Plasma metabolites in high-fat-fed 129S1/SvImJ mice given vancomycin versus placebo

129S1/SvImJ mice received vancomycin (1 g/L) or placebo in their drinking water from 6 weeks of age and were fed a 60% fat diet from 7 to 11 weeks. Oral vancomycin is poorly absorbed and acts mainly by depleting Gram-positive gut bacteria. Plasma polar metabolites were measured by hydrophilic-interaction LC-MS in positive ion mode.

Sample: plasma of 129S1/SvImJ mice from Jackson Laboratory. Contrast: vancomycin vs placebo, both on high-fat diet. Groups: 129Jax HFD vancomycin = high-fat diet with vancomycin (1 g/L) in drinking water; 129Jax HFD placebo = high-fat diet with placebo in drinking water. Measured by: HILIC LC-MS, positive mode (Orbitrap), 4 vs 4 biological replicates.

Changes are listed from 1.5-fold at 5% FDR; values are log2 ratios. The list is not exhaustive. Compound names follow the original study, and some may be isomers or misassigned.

Of 92 compounds tested, none was higher and 1 lower in “129Jax HFD vancomycin” than in “129Jax HFD placebo”.

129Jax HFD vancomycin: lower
  Trimethylamine N-oxide [-1.7, 4/4 agree, q=0.03]

Trimethylamine N-oxide is lower. It fits the loss of gut bacteria that convert dietary choline and carnitine to trimethylamine, which the liver then oxidizes.